**Proteins co-immunoprecipitating with endogenous PPP4R3B in human 59M ovarian cancer cells**

PPP4R3B is a regulatory subunit of protein phosphatase 4 (PP4) that, with the catalytic subunit PPP4C and PPP4R2, forms a complex acting in the DNA damage response. Endogenous PPP4R3B was immunoprecipitated with an antibody from 59M ovarian cancer cells carrying a control shRNA and compared with an IgG control.

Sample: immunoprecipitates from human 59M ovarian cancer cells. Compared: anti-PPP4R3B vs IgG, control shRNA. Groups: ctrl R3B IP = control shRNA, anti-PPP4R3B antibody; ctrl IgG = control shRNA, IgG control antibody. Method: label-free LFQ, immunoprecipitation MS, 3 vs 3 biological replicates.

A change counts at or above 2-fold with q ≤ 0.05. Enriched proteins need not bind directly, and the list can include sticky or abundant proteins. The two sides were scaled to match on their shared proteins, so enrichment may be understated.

Of 407 proteins compared, 29 were enriched.

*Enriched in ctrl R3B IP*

| gene | accession | factor | same direction in | q |
| --- | --- | --- | --- | --- |
| EMG1 | Q92979 | 230x | 3/3 | 2e-06 |
| PSMA1 | P25786 | 44x | 3/3 | 2e-06 |
| PSMA3 | P25788 | 20x | 3/3 | 5e-05 |
| PSMA5 | P28066 | 12x | 3/3 | 5e-05 |
| PSMA2 | P25787 | 11x | 3/3 | 0.02 |
| PSMA6 | P60900 | 11x | 3/3 | 2e-05 |
| PSMB6 | P28072 | 5.3x | 3/3 | 0.001 |
| PRPF19 | Q9UMS4 | 3.1x | 3/3 | 0.001 |

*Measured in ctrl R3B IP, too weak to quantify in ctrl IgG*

| gene name | accession | replicates detected |
| --- | --- | --- |
| CARM1 | Q86X55 | 3/3 |
| PPP4R3B | Q5MIZ7 | 3/3 |
| PSMA7/PSMA8 | O14818 | 3/3 |
| PSMB7 | Q99436 | 3/3 |
| PSMA4 | P25789 | 3/3 |
| PSMB3 | P49720 | 3/3 |
| PPP4C | P60510 | 3/3 |
| PSMB5 | P28074 | 3/3 |
| BRIX1 | Q8TDN6 | 3/3 |
| C4A/C4B | P0C0L4 | 3/3 |
| MCCC1 | Q96RQ3 | 3/3 |
| SRRM1 | Q8IYB3 | 3/3 |
| CCDC6 | Q16204 | 3/3 |
| SNRPC | P09234 | 3/3 |
| BICD2 | Q8TD16 | 3/3 |
| PPP4R2 | Q9NY27 | 3/3 |
| YLPM1 | P49750 | 3/3 |
| WARS1 | P23381 | 3/3 |
| TAGLN2 | P37802 | 3/3 |
| PSMB8 | P28062 | 3/3 |
| SF3A3 | Q12874 | 3/3 |

PPP4C and PPP4R2 co-purify with PPP4R3B, confirming recovery of the intact PP4 complex. Subunits of the 20S proteasome core are consistently enriched.